**GLYMA_18G157800, Uncharacterized protein in Glycine max**

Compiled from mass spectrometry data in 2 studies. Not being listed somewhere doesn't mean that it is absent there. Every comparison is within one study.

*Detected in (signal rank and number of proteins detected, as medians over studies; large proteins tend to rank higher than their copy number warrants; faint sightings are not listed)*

* tempeh (microbial community with Glycine max)	no. 84 of 1100 (1 study)
* alternative protein food	no. 180 of 4300 (1 study)
* miso (microbial community with Glycine max)	no. 140 of 1200 (1 study)